CPSF160 Cleavage and polyadenylation specificity factor subunit 1, Arabidopsis thaliana

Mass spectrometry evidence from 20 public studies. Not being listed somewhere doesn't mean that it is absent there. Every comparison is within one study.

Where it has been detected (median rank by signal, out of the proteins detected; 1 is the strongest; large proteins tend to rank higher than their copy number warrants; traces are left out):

  seedling	rank 2200 of 5800 (5 studies, 1800 to 3800)
  whole plant	rank 2000 of 4300 (2 studies, 720 to 3200)
  seed	rank 2800 of 7800 (1 study)
  root	rank 3100 of 7100 (4 studies, 1200 to 5100)
  leaf	rank 2300 of 4000 (2 studies, 1800 to 2800)
  shoot	rank 3400 of 6000 (3 studies, 620 to 3900)

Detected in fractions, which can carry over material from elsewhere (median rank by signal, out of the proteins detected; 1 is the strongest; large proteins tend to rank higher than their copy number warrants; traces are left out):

  seed, polysomes	rank 1200 of 6400 (1 study)
  seed, monosomes	rank 1600 of 5900 (1 study)

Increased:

  Arabidopsis thaliana suspension cell cultures | phosphate vs phosphate-starved | 1.9x (n=4)

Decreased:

  seeds of Arabidopsis thaliana accession Cvi-0 | imbibed (48 h) vs after-ripened seeds, monosomal fraction | 1.8x (n=3)
  whole seedlings of Arabidopsis thaliana Col-0 grown 3 days in the dark | 72 h white light vs 0 h (etiolated) | 1.7x (n=3)
  whole seedlings of Arabidopsis thaliana Col-0 grown 3 days in the dark | 96 h white light vs 0 h (etiolated) | 2.6x (n=3)
  Arabidopsis thaliana plants | carbon starvation vs control with carbon, in atg5 knockout | 1.6x (n=4)

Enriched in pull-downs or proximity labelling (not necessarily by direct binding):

  GFP-trap pull-downs from nuclei of Arabidopsis thaliana shoot tissue | CHR4 pull-down vs YFP alone | 4.7x (n=3)

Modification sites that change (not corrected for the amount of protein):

  K838 ubiquitination (K-ε-GG) (Q9FGR0): 10-day-old Arabidopsis thaliana seedlings | dexamethasone (10 µM, 6 h, VND7 induction) vs mock, in VND7-VP16-GR line | 2.2x lower (n=4)